phzE1 anthranilate synthase, Pseudomonas aeruginosa

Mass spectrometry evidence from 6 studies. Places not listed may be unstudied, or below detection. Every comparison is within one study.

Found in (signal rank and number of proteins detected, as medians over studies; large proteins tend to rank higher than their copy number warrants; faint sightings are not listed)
cultured cells: rank 440 of 2800 (6 studies, 260 to 1400)
pellicle biofilm: rank 910 of 1800 (1 study)

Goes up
aztreonam (4 h) vs untreated 4 h control, in Pseudomonas aeruginosa clinical isolate LESB58 grown in cation-adjusted Mueller-Hinton broth: 1.9x (n=4)
piperacillin (4 h) vs untreated 4 h control, in Pseudomonas aeruginosa clinical isolate LESB58 grown in cation-adjusted Mueller-Hinton broth: 2.5x (n=4)

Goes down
hydrogen peroxide (2 h) vs untreated 2 h control, in Pseudomonas aeruginosa clinical isolate LESB58 grown in cation-adjusted Mueller-Hinton broth: 14x (n=4)
carbenicillin (4 h) vs untreated 4 h control, in Pseudomonas aeruginosa clinical isolate LESB58 grown in cation-adjusted Mueller-Hinton broth: 6x (n=4)
oxaborole-resistant mutant 5 vs wild type, in Pseudomonas aeruginosa cultured in LB medium to early stationary phase: 3.2x (n=4)
oxaborole-resistant mutant 7 vs wild type, in Pseudomonas aeruginosa cultured in LB medium to early stationary phase: 3.3x (n=4)
oxaborole-resistant mutant 10 vs wild type, in Pseudomonas aeruginosa cultured in LB medium to early stationary phase: 4.1x (n=4)
oxaborole-resistant mutant 11 vs wild type, in Pseudomonas aeruginosa cultured in LB medium to early stationary phase: 21x (n=4)
10 µM D3 vs DMSO, in Pseudomonas aeruginosa PAO1 cells: 2.1x (n=4)